Title: C6 (Complement component C6), Rattus norvegicus [Q811M5]

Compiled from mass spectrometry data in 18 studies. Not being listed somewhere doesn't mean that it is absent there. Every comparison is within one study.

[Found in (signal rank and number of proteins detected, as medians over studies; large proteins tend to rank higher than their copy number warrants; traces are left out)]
- blood serum	rank 130 of 660 (2 studies, 67 to 180)
- blood plasma	rank 110 of 230 (3 studies, 47 to 130)
- cerebrospinal fluid	rank 230 of 990 (1 study)
- testis	rank 1600 of 2800 (1 study)
- liver	rank 2400 of 4400 (4 studies, 1900 to 3700)
- heart left ventricle	rank 2300 of 3900 (1 study)
- left atrium	rank 2900 of 5600 (1 study)
- heart	rank 2800 of 5500 (4 studies, 2500 to 3100)
- right atrium	rank 3000 of 5700 (1 study)
- neurointermediate lobe of pituitary	rank 3500 of 7000 (1 study)
- lung	rank 3800 of 7600 (2 studies, 3200 to 4500)
- left ventricle	rank 3300 of 5400 (1 study)
- kidney	rank 3400 of 5000 (2 studies, 1800 to 4900)

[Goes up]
- liver of adult female Wistar rats; pregnancy (day 18 of gestation) vs non-pregnant: 2.4× (n=7)
- lung tissue of rats; 3 h after oleic acid vs before treatment: 3.8× (n=3)
- lung tissue of rats; 6 h after oleic acid vs before treatment: 3.9× (n=3)
- lung tissue of rats; 24 h after oleic acid vs before treatment: 2.6× (n=3)

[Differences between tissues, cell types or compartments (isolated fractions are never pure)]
- heart tissue of rats; right atrium vs right ventricle: 2× higher (n=3)